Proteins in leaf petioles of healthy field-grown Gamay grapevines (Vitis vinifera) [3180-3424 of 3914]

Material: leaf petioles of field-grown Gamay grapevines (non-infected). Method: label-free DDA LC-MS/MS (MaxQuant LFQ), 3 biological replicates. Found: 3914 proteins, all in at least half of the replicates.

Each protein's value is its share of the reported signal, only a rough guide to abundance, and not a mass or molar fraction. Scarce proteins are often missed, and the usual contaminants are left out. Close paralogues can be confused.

| gene | accession | description | amount (ppm) | seen in |
| --- | --- | --- | --- | --- |
| VIT_13s0073g00170 | F6HBF9 | Exocyst subunit Exo70 family protein | 9.4 | 3/3 |
| VIT_00s0207g00270 | D7U6J4 | Thioredoxin-like protein HCF164, chloroplastic | 9.4 | 3/3 |
| VITISV_008657 | A5BTD9 | Uncharacterized protein | 9.4 | 3/3 |
| VITISV_009065 | A5C401 | procollagen-proline 4-dioxygenase | 9.4 | 2/3 |
| VIT_10s0003g02660 | D7TJY9 | Ribosome maturation factor RimM | 9.4 | 2/3 |
| VITISV_017410 | A5B0E1 | Vacuolar protein sorting-associated protein 2-like 3 | 9.3 | 2/3 |
| VIT_07s0031g00110 | F6H4H2 | Uncharacterized protein | 9.3 | 3/3 |
| VIT_08s0007g08410 | A5BGZ7 | Extradiol ring-cleavage dioxygenase class III enzyme subunit B domain-containing protein | 9.3 | 3/3 |
| VITISV_026424 | A5BBL8 | PsbP C-terminal domain-containing protein | 9.3 | 3/3 |
| VITISV_017402 | A5AS81 | Ubiquitin-specific protease family C19-related protein | 9.3 | 3/3 |
| VIT_12s0028g03110 | F6H5G8 | Caffeoyl-CoA O-methyltransferase | 9.3 | 3/3 |
| UFGT | P51094 | Anthocyanidin 3-O-glucosyltransferase UFGT | 9.3 | 3/3 |
| VIT_19s0014g02630 | F6H240 | Proton pump-interactor 1 | 9.3 | 2/3 |
| VIT_06s0004g07530 | D7SJN7 | RRM domain-containing protein | 9.3 | 3/3 |
| VIT_05s0094g01000 | A5BTJ5 | Glycosyltransferase N-terminal domain-containing protein | 9.3 | 3/3 |
| VIT_09s0002g08090 | D7TZ94 | Fe2OG dioxygenase domain-containing protein | 9.2 | 3/3 |
| VIT_09s0002g01560 | D7TZU9 | LsmAD domain-containing protein | 9.2 | 3/3 |
| VIT_19s0015g01010 | D7UAM1 | Farnesyl diphosphate synthase | 9.2 | 3/3 |
| VIT_03s0063g01800 | D7TPV2 | Proteasome assembly chaperone 2 | 9.2 | 3/3 |
| VIT_10s0092g00120 | D7U8D8 | Gamma-soluble NSF attachment protein | 9.2 | 3/3 |
| VIT_13s0067g01340 | D7T4M3 | Uncharacterized protein | 9.2 | 3/3 |
| VIT_11s0016g05750 | F6HHA9 | BED-type domain-containing protein | 9.2 | 3/3 |
| DFR | P51110 | Dihydroflavonol 4-reductase | 9.2 | 2/3 |
| VIT_05s0020g03460 | F6HDQ3 | XS domain-containing protein | 9.2 | 2/3 |
| VIT_08s0040g02910 | D7TQC4 | Uncharacterized protein | 9.2 | 3/3 |
| VIT_00s0301g00040 | F6GYX8 | Uncharacterized protein | 9.2 | 3/3 |
| VIT_06s0061g00080 | D7SNG1 | Saccharopine dehydrogenase NADP binding domain-containing protein | 9.2 | 3/3 |
| VIT_14s0066g02390 | F6HV68 | Alpha-mannosidase | 9.2 | 3/3 |
| VIT_03s0017g01240 | D7TU94 | Uncharacterized protein | 9.2 | 3/3 |
| VIT_02s0033g00870 | D7U3W2 | Bifunctional nitrilase/nitrile hydratase NIT4B | 9.1 | 2/3 |
| VIT_09s0002g04490 | F6HYF0 | PdxS/SNZ N-terminal domain-containing protein | 9.1 | 3/3 |
| VIT_07s0104g01240 | D7TP48 | Protease Do-like PDZ domain-containing protein | 9.1 | 3/3 |
| VIT_10s0116g00730 | A5AIW6 | Serine aminopeptidase S33 domain-containing protein | 9.1 | 3/3 |
| VIT_12s0059g00190 | D7TE44 | Expansin-B3 | 9.1 | 3/3 |
| VIT_14s0066g01460 | D7TWR7 | TOG domain-containing protein | 9.1 | 3/3 |
| VIT_12s0055g01160 | D7STF6 | non-specific serine/threonine protein kinase | 9.1 | 3/3 |
| VIT_00s0338g00050 | F6HU17 | DSBA-like thioredoxin domain-containing protein | 9.1 | 3/3 |
| VIT_06s0004g08310 | D7SJG7 | Uncharacterized protein | 9.1 | 3/3 |
| VIT_14s0068g00230 | D7SVA5 | Protein SPIRAL1-like 3 | 9 | 3/3 |
| VIT_05s0077g00820 | D7SYJ8 | DUF7906 domain-containing protein | 9 | 3/3 |
| VIT_06s0009g00410 | F6HAC5 | Homeobox domain-containing protein | 9 | 3/3 |
| VITISV_024935 | A5B6P4 | PCI domain-containing protein | 9 | 3/3 |
| VITISV_004948 | A5BR52 | Peroxin-7 | 9 | 3/3 |
| VIT_06s0004g02400 | F6GU33 | Protein RETICULATA-related 4, chloroplastic | 9 | 3/3 |
| VITISV_016120 | A5AQR3 | Uncharacterized protein | 9 | 3/3 |
| VIT_04s0023g02630 | F6GWS1 | D-2-hydroxyglutarate dehydrogenase | 9 | 3/3 |
| VIT_03s0088g00630 | F6HBP2 | Uncharacterized protein | 9 | 3/3 |
| VIT_04s0008g04350 | D7SUI9 | t-SNARE coiled-coil homology domain-containing protein | 9 | 3/3 |
| VIT_07s0191g00220 | F6HRP8 | Uncharacterized protein | 8.9 | 3/3 |
| VIT_01s0011g00580 | D7T9V9 | Pentatricopeptide repeat-containing protein, mitochondrial | 8.9 | 3/3 |
| VIT_07s0141g01050 | F6HWM9 | Uncharacterized protein | 8.9 | 3/3 |
| VITISV_044233 | A5AJ33 | TOM1-like protein 1 | 8.9 | 3/3 |
| VITISV_022646 | A5C0V4 | RRM domain-containing protein | 8.9 | 3/3 |
| VIT_13s0019g01650 | A5CB02 | Expansin | 8.9 | 3/3 |
| VIT_11s0016g04710 | D7TBW1 | Serine-threonine kinase receptor-associated protein | 8.9 | 3/3 |
| VIT_19s0014g01440 | F6H2P1 | Splicing factor-like protein 1 | 8.9 | 3/3 |
| VIT_03s0063g02020 | D7TPX1 | NAD(P)-binding domain-containing protein | 8.9 | 3/3 |
| VIT_08s0007g03160 | D7TJ83 | signal-recognition-particle GTPase | 8.9 | 3/3 |
| VIT_16s0039g00200 | D7T7C4 | Cytochrome b-c1 complex subunit 8 | 8.8 | 3/3 |
| VIT_01s0137g00250 | F6GVJ8 | T-complex protein 1 subunit epsilon | 8.8 | 3/3 |
| VIT_13s0073g00610 | D7T3A6 | ubiquitinyl hydrolase 1 | 8.8 | 3/3 |
| VITISV_030019 | A5BGW5 | Urease accessory protein G | 8.8 | 3/3 |
| VIT_16s0022g02080 | F6HAJ1 | Exostosin GT47 domain-containing protein | 8.8 | 3/3 |
| VITISV_012561 | A5ARI8 | Uncharacterized protein | 8.8 | 3/3 |
| VIT_11s0118g00800 | F6HCJ0 | Homeobox protein knotted-1-like 3 | 8.8 | 3/3 |
| VIT_17s0000g00210 | D7SH78 | C2 domain-containing protein | 8.8 | 3/3 |
| VIT_12s0034g00130 | F6H992 | Glycosyltransferase | 8.8 | 3/3 |
| VIT_03s0091g01010 | D7SXP0 | LIM zinc-binding domain-containing protein | 8.8 | 3/3 |
| VIT_02s0025g02340 | F6HU62 | UBX domain-containing protein | 8.7 | 3/3 |
| VIT_18s0001g11470 | F6H1F7 | Cytochrome P450 82A3 | 8.7 | 3/3 |
| VITISV_034236 | A5AZX3 | Late embryogenesis abundant protein LEA-2 subgroup domain-containing protein | 8.7 | 3/3 |
| VIT_15s0048g03000 | D7U7Z7 | Ras-related protein RABA3 | 8.7 | 3/3 |
| VIT_04s0044g02040 | A5AU65 | Ubiquitin carboxyl-terminal hydrolase | 8.7 | 3/3 |
| VIT_00s1364g00010 | F6I2H0 | Isochorismatase-like domain-containing protein | 8.7 | 3/3 |
| VIT_17s0000g08540 | D7SHQ7 | SGNH hydrolase-type esterase domain-containing protein | 8.7 | 3/3 |
| VITISV_004635 | A5ALN0 | Inosine nucleosidase | 8.7 | 3/3 |
| VIT_13s0064g00580 | D7T339 | Peptidylprolyl isomerase | 8.6 | 3/3 |
| VIT_17s0000g04000 | F6GTJ1 | Actin-related protein 4A | 8.6 | 3/3 |
| VIT_14s0066g00340 | F6HUT8 | GHMP kinase N-terminal domain-containing protein | 8.6 | 3/3 |
| VIT_05s0051g00680 | F6HS59 | Glycine-rich cell wall structural protein 1 | 8.6 | 3/3 |
| VIT_05s0094g00120 | D7T2A9 | DNA-directed RNA polymerases II, IV and V subunit 8B | 8.6 | 3/3 |
| VIT_18s0001g13530 | E0CPH9 | SH3 domain-containing protein | 8.6 | 3/3 |
| VITISV_021302 | A5AMQ6 | Golgi to ER traffic protein 4 homolog | 8.6 | 3/3 |
| VIT_14s0006g02820 | F6HSR9 | Mannose-6-phosphate isomerase | 8.6 | 3/3 |
| VIT_07s0031g02090 | D7SWB0 | SH3 domain-containing protein | 8.6 | 3/3 |
| VIT_11s0103g00400 | F6I5P6 | Factor of DNA methylation 1 | 8.6 | 3/3 |
| VIT_01s0010g00920 | F6HGG3 | Uncharacterized protein | 8.6 | 3/3 |
| VIT_18s0001g12720 | E0CQE9 | Protein RER1 | 8.5 | 3/3 |
| VITISV_019563 | A5C245 | Uncharacterized protein | 8.5 | 3/3 |
| VIT_07s0031g02030 | F6H4C6 | RRM domain-containing protein | 8.5 | 3/3 |
| VIT_15s0046g03600 | D7UC31 | Short-chain dehydrogenase/reductase | 8.5 | 3/3 |
| VIT_06s0004g04240 | F6GV40 | Histone H2B | 8.5 | 3/3 |
| VIT_11s0052g01370 | F6GXD2 | Microfibrillar-associated protein 1 | 8.5 | 3/3 |
| ni1 | F6I149 | Alkaline/neutral invertase | 8.4 | 2/3 |
| VIT_00s0253g00040 | F6GYV9 | L-ascorbate oxidase-like | 8.4 | 3/3 |
| VIT_06s0061g00480 | F6GW96 | alpha-L-fucosidase | 8.4 | 3/3 |
| VIT_05s0049g00200 | D7SZA9 | HR-like lesion-inducer | 8.4 | 3/3 |
| VIT_04s0008g00810 | A5AY31 | Mitochondrial ATP synthase subunit G protein | 8.4 | 3/3 |
| VIT_02s0025g02160 | D7TVM3 | ABC transporter domain-containing protein | 8.4 | 3/3 |
| VIT_05s0020g00460 | F6HE16 | YTH domain-containing family protein | 8.4 | 3/3 |
| VIT_05s0020g03920 | D7T726 | Uncharacterized protein | 8.4 | 3/3 |
| VIT_17s0000g07310 | F6GSZ3 | phosphoserine phosphatase | 8.3 | 3/3 |
| VIT_09s0018g01710 | F6HBY9 | RRM domain-containing protein | 8.3 | 3/3 |
| VIT_00s0499g00030 | F6GZC7 | Acyl-[acyl-carrier-protein] desaturase | 8.3 | 3/3 |
| VIT_12s0057g01290 | D7TD97 | GBF-interacting protein 1 N-terminal domain-containing protein | 8.3 | 3/3 |
| VIT_15s0048g01290 | D7U7P2 | 18 kDa Sin3-associated polypeptide | 8.3 | 2/3 |
| HYH | A0A023PK93 | Transcription factor HYH | 8.3 | 3/3 |
| VITISV_014258 | A5BIX9 | RING-type E3 ubiquitin transferase | 8.3 | 3/3 |
| VIT_08s0058g00640 | F6GXS8 | Patellin-6 | 8.3 | 3/3 |
| VIT_05s0020g00020 | D7T624 | Signal recognition particle 19 kDa protein | 8.2 | 3/3 |
| VIT_04s0023g00310 | D7SPS5 | CBS domain-containing protein | 8.2 | 3/3 |
| VITISV_029498 | A5AL88 | Abscisic acid receptor PYL8 | 8.2 | 3/3 |
| VITISV_018156 | A5ADG5 | UBA domain-containing protein | 8.2 | 3/3 |
| VIT_04s0008g06170 | F6H3V6 | Hydroxyproline O-arabinosyltransferase-like domain-containing protein | 8.2 | 2/3 |
| VIT_08s0040g01630 | F6HR38 | Translin | 8.2 | 3/3 |
| VITISV_000937 | A5ACP4 | Uncharacterized protein | 8.2 | 3/3 |
| VIT_06s0061g01240 | D7SN59 | C2H2-type domain-containing protein | 8.2 | 2/3 |
| VIT_11s0016g05900 | F6HHB5 | ENTH domain-containing protein | 8.2 | 3/3 |
| VIT_02s0025g02880 | D7TVU0 | Subtilisin-like protease SBT3.6 | 8.2 | 3/3 |
| VIT_18s0001g13400 | A5AN32 | Cysteine protease RD19A | 8.2 | 3/3 |
| VIT_13s0064g00730 | D7T325 | Actin-related protein 7 | 8.2 | 3/3 |
| F3'H | Q3C212 | Flavonoid-3-hydroxylase | 8.2 | 3/3 |
| VIT_01s0150g00180 | F6HJ71 | Exostosin GT47 domain-containing protein | 8.1 | 3/3 |
| VITISV_033665 | A5BKF4 | Uncharacterized protein | 8.1 | 3/3 |
| VIT_17s0053g00680 | F6HVU3 | Protein argonaute 1 | 8.1 | 3/3 |
| VIT_00s0203g00040 | D7UDP4 | MSP domain-containing protein | 8.1 | 3/3 |
| VIT_01s0011g05500 | D7T8M9 | glucan endo-1,3-beta-D-glucosidase | 8.1 | 2/3 |
| VITISV_026695 | A5AK80 | Ferulate 5-hydroxylase | 8.1 | 3/3 |
| VIT_00s0585g00030 | D7TGB0 | Alpha-1,3-mannosyl-glycoprotein 2-beta-N-acetylglucosaminyltransferase | 8 | 3/3 |
| VIT_14s0060g00060 | D7UAC9 | RNA helicase | 8 | 3/3 |
| VIT_07s0141g00770 | A5B3S9 | Ras-related protein RABA5e | 8 | 3/3 |
| VIT_19s0015g01040 | D7UAM4 | Uncharacterized protein | 8 | 3/3 |
| VIT_07s0141g00260 | D7SQJ9 | Protein OSB2, chloroplastic | 8 | 3/3 |
| VITISV_040675 | A5C5M6 | FAD/NAD(P)-binding domain-containing protein | 8 | 3/3 |
| VITISV_043274 | A5BGB7 | SHSP domain-containing protein | 8 | 3/3 |
| VIT_04s0008g01900 | D7STX4 | DUF7880 domain-containing protein | 8 | 3/3 |
| VIT_04s0008g02570 | D7SU26 | Uncharacterized protein | 8 | 3/3 |
| VIT_06s0004g08350 | F6GU68 | ABC transporter B family member 25, mitochondrial | 8 | 3/3 |
| VIT_16s0013g01680 | D7U7C1 | beta-aspartyl-peptidase | 7.9 | 3/3 |
| VIT_12s0028g00830 | E0CU18 | PH domain-containing protein | 7.9 | 2/3 |
| VIT_11s0016g05700 | D7TC51 | TBC1 domain family member 15 | 7.9 | 3/3 |
| VIT_15s0046g01350 | D7UCL1 | Tubulin gamma chain | 7.9 | 3/3 |
| VIT_02s0025g01410 | D7TVF4 | Long-chain-fatty-acid--CoA ligase | 7.9 | 3/3 |
| VIT_05s0102g00480 | F6HYS8 | RNA helicase | 7.9 | 3/3 |
| VIT_00s0324g00040 | F6I297 | Chaperone protein dnaJ A6, chloroplastic | 7.9 | 3/3 |
| VIT_12s0035g01910 | F6HJZ4 | SHSP domain-containing protein | 7.9 | 3/3 |
| VIT_10s0042g00150 | A5BBT9 | Prefoldin subunit 5 | 7.8 | 3/3 |
| VIT_14s0068g00140 | F6H479 | Rapid ALkalinization Factor | 7.8 | 3/3 |
| VIT_07s0005g02540 | D7U2T4 | Protoporphyrinogen oxidase | 7.8 | 3/3 |
| VIT_15s0046g00300 | F6I6F2 | Exportin-2 | 7.8 | 3/3 |
| VIT_07s0005g01810 | D7U2L4 | Agenet domain-containing protein | 7.8 | 3/3 |
| VIT_09s0002g02340 | F6HY26 | Glyoxylate/succinic semialdehyde reductase 2, chloroplastic | 7.7 | 3/3 |
| VIT_14s0108g00590 | F6H5S6 | AAA+ ATPase domain-containing protein | 7.7 | 3/3 |
| VIT_08s0007g07180 | F6HLF0 | Eukaryotic translation initiation factor 3 subunit C | 7.7 | 3/3 |
| VIT_14s0030g01650 | F6HTU2 | Myelin-associated oligodendrocyte basic protein | 7.7 | 3/3 |
| VIT_13s0156g00360 | D7TNV2 | ENT domain-containing protein | 7.7 | 3/3 |
| VIT_02s0025g01180 | D7TVD2 | Mitochondrial adenine nucleotide transporter ADNT1 | 7.7 | 3/3 |
| infA | Q0ZIY4 | Translation initiation factor IF-1, chloroplastic | 7.6 | 3/3 |
| VIT_01s0011g01650 | D7T9L1 | Peptidylprolyl isomerase | 7.6 | 3/3 |
| VIT_17s0000g04670 | D7SIR0 | non-specific serine/threonine protein kinase | 7.6 | 3/3 |
| VIT_14s0171g00090 | F6I5J8 | Uridine kinase | 7.6 | 3/3 |
| VITISV_026200 | A5AD75 | Phosphoglycerate mutase-like protein 1 | 7.6 | 3/3 |
| VIT_09s0002g06790 | D7U122 | 26.5 kDa heat shock protein, mitochondrial | 7.6 | 3/3 |
| VIT_11s0016g00550 | F6HGM3 | Uncharacterized protein | 7.6 | 3/3 |
| VITISV_012725 | A5ARA5 | RNA-polymerase II-associated protein 3-like C-terminal domain-containing protein | 7.6 | 3/3 |
| VIT_04s0008g00140 | F6GZC5 | Chitin-binding type-1 domain-containing protein | 7.6 | 3/3 |
| VIT_02s0025g04020 | F6HUE9 | Corytuberine synthase | 7.6 | 3/3 |
| VIT_01s0011g04030 | F6HEV8 | Reticulon-like protein | 7.6 | 3/3 |
| VIT_06s0004g02280 | D7SL35 | Translocation protein SEC62 | 7.5 | 3/3 |
| VIT_05s0094g00390 | D7T2D2 | Uncharacterized protein | 7.5 | 3/3 |
| VIT_00s0965g00010 | F6GZG1 | Magnesium-chelatase subunit ChlD, chloroplastic | 7.5 | 2/3 |
| VIT_00s1343g00010 | D7TZ11 | Phosphoribosylglycinamide formyltransferase, chloroplastic | 7.5 | 3/3 |
| VIT_06s0004g01510 | D7SLA9 | Lipoxygenase | 7.5 | 2/3 |
| VIT_06s0009g01020 | F6HA76 | Uncharacterized protein | 7.5 | 3/3 |
| VITISV_033383 | A5AHA6 | TCP domain-containing protein | 7.5 | 3/3 |
| VIT_17s0000g00300 | A5BG91 | Signal recognition particle subunit SRP68 | 7.5 | 3/3 |
| VIT_17s0000g02400 | D7SJB1 | Amidase domain-containing protein | 7.5 | 3/3 |
| VIT_04s0023g03160 | D7SP16 | Uncharacterized protein | 7.5 | 3/3 |
| VIT_00s0404g00080 | A5BEL8 | Vacuolar protein sorting-associated protein 28 homolog | 7.5 | 3/3 |
| VIT_10s0071g00930 | F6HVY5 | Prolyl endopeptidase | 7.5 | 3/3 |
| VIT_02s0033g01300 | F6I099 | Uncharacterized protein | 7.5 | 3/3 |
| VIT_07s0130g00030 | F6HGI0 | Knottins-like domain-containing protein | 7.5 | 2/3 |
| VIT_09s0054g00720 | D7SS20 | Uncharacterized protein | 7.5 | 3/3 |
| VIT_13s0067g03100 | D7T4B6 | Transmembrane protein 87B | 7.5 | 3/3 |
| VIT_17s0000g02280 | D7SJC2 | ERAD-associated E3 ubiquitin-protein ligase component HRD3A | 7.5 | 3/3 |
| VIT_01s0113g00540 | A5B0Y2 | Vesicle transport v-SNARE N-terminal domain-containing protein | 7.4 | 3/3 |
| VIT_17s0000g01290 | F6GSW1 | UDP-arabinopyranose mutase | 7.4 | 3/3 |
| VIT_19s0014g03510 | E0CSS0 | Arf-GAP domain-containing protein | 7.4 | 2/3 |
| VIT_18s0001g13370 | E0CPG6 | Uncharacterized protein | 7.4 | 3/3 |
| VITISV_028074 | A5BX00 | Endoplasmin homolog | 7.3 | 3/3 |
| VIT_05s0020g02420 | F6HDK2 | BSD domain-containing protein | 7.3 | 3/3 |
| VITISV_033963 | A5AKM8 | Abscisic acid receptor PYR1-like | 7.3 | 2/3 |
| VIT_08s0007g00970 | F6HL74 | Eukaryotic translation initiation factor 3 subunit G | 7.3 | 3/3 |
| VIT_10s0003g05420 | F6HM01 | FAD-binding PCMH-type domain-containing protein | 7.3 | 2/3 |
| VIT_19s0093g00150 | F6HR72 | glutathione transferase | 7.3 | 3/3 |
| VIT_09s0002g07500 | D7U166 | AB hydrolase-1 domain-containing protein | 7.3 | 3/3 |
| VIT_00s0199g00270 | D7SST4 | Serine hydrolase domain-containing protein | 7.3 | 3/3 |
| VIT_06s0004g07140 | D7SJS5 | Mitochondrial import inner membrane translocase subunit TIM22-4 | 7.3 | 3/3 |
| VIT_19s0014g02370 | E0CSH4 | 3-hydroxybutyryl-CoA dehydrogenase | 7.2 | 3/3 |
| VIT_12s0059g02270 | F6HIJ6 | Glutamate receptor | 7.2 | 3/3 |
| VIT_07s0031g01960 | A5AEE8 | PCI domain-containing protein | 7.2 | 3/3 |
| VIT_19s0014g01020 | D7T5Q9 | Protein transport protein Sec61 subunit alpha | 7.2 | 3/3 |
| VITISV_008490 | A5BLW1 | Reverse transcriptase domain-containing protein | 7.2 | 3/3 |
| VIT_03s0017g01930 | D7TUE2 | Cytochrome P450 97B2, chloroplastic | 7.2 | 3/3 |
| VIT_12s0057g00260 | D7TD11 | NADH:ubiquinone reductase (non-electrogenic) | 7.2 | 3/3 |
| VIT_02s0012g00140 | D7TTK0 | t-SNARE coiled-coil homology domain-containing protein | 7.2 | 3/3 |
| VIT_18s0122g00880 | D7UDD6 | Outer envelope pore protein 21, chloroplastic | 7.2 | 3/3 |
| VIT_15s0048g01200 | F6I356 | Subtilisin-like protease SBT1.1 | 7.1 | 3/3 |
| VIT_14s0060g01960 | D7U9X2 | Pectinesterase | 7.1 | 3/3 |
| VIT_15s0021g02450 | D7SLS6 | Elongation factor G, mitochondrial | 7.1 | 2/3 |
| VIT_19s0014g01690 | E0CSC0 | Protein IQ-DOMAIN 1 | 7.1 | 3/3 |
| VIT_10s0003g03280 | F6HLR4 | alpha-1,2-Mannosidase | 7.1 | 3/3 |
| VIT_04s0023g00760 | D7SPN0 | Biotin carboxyl carrier protein of acetyl-CoA carboxylase | 7.1 | 2/3 |
| VIT_08s0007g05170 | D7TIQ1 | Uncharacterized protein | 7.1 | 3/3 |
| VITISV_023631 | A5C8V3 | 5'-deoxynucleotidase | 7.1 | 3/3 |
| VIT_11s0016g02620 | F6HGS1 | histone acetyltransferase | 7.1 | 3/3 |
| rd22c | C3VIX9 | RD22 | 7.1 | 3/3 |
| VIT_18s0001g00950 | E0CQW5 | procollagen-proline 4-dioxygenase | 7.1 | 3/3 |
| VIT_14s0068g01150 | D7SVI0 | Sialyltransferase-like protein 1 | 7.1 | 3/3 |
| VIT_10s0071g00950 | D7TXY0 | Serine/threonine-protein phosphatase | 7 | 3/3 |
| VIT_02s0033g00270 | A5AEP2 | Isoflavone reductase-like | 7 | 3/3 |
| VIT_18s0001g13610 | E0CPI5 | 1-acylglycerol-3-phosphate O-acyltransferase | 7 | 3/3 |
| VIT_02s0012g01170 | F6HTA0 | Pyruvate kinase | 7 | 3/3 |
| VIT_10s0092g00090 | F6I3G7 | ribose-5-phosphate isomerase | 7 | 2/3 |
| VIT_17s0000g07850 | D7SHW5 | Nucleobase-ascorbate transporter 6 | 7 | 3/3 |
| VIT_02s0025g02770 | F6HU85 | glucan endo-1,3-beta-D-glucosidase | 7 | 3/3 |
| VIT_09s0070g00490 | D7U899 | protein-serine/threonine phosphatase | 7 | 3/3 |
| VIT_04s0008g03750 | F6H2Y0 | Eukaryotic translation initiation factor 3 subunit L | 7 | 3/3 |
| VIT_12s0028g00470 | E0CU34 | Conserved oligomeric Golgi complex subunit 5 | 7 | 2/3 |
| VIT_10s0116g00950 | D7SM91 | Haloacid dehalogenase-like hydrolase domain-containing protein | 6.9 | 3/3 |
| VIT_03s0038g03050 | F6I0W9 | F-box domain-containing protein | 6.9 | 3/3 |
| VIT_14s0108g01390 | D7SXH7 | RING-type E3 ubiquitin transferase | 6.9 | 3/3 |
| VIT_11s0052g00920 | F6GXG7 | MHD domain-containing protein | 6.9 | 3/3 |
| VIT_07s0185g00170 | D7TR93 | Methyltransferase domain-containing protein | 6.9 | 3/3 |
| VIT_08s0007g03250 | D7TJ75 | GST N-terminal domain-containing protein | 6.9 | 3/3 |
| VIT_14s0108g01370 | F6H5L9 | Saccharopine dehydrogenase NADP binding domain-containing protein | 6.9 | 2/3 |
| VIT_16s0050g02180 | E0CUM8 | Pyruvate kinase | 6.9 | 3/3 |
| VIT_03s0038g00010 | F6I1B2 | DEAD-box ATP-dependent RNA helicase 21 | 6.9 | 3/3 |
| VIT_03s0091g00710 | D7SXR4 | Uncharacterized protein | 6.9 | 3/3 |
| VIT_18s0122g00810 | F6I6V3 | Uncharacterized protein | 6.8 | 3/3 |
| VIT_07s0129g00320 | F6HSU2 | Formamidase | 6.8 | 2/3 |
| VIT_10s0042g00200 | F6HIN7 | Thioredoxin domain-containing protein | 6.8 | 3/3 |
| VIT_13s0019g04590 | F6HNE4 | ArsA/GET3 Anion-transporting ATPase-like domain-containing protein | 6.8 | 3/3 |
| VIT_00s2558g00010 | F6GZI7 | Aminoacyl-tRNA synthetase class II (D/K/N) domain-containing protein | 6.8 | 3/3 |
| VIT_16s0098g01760 | E0CV55 | PP2A regulatory subunit TAP46 | 6.8 | 3/3 |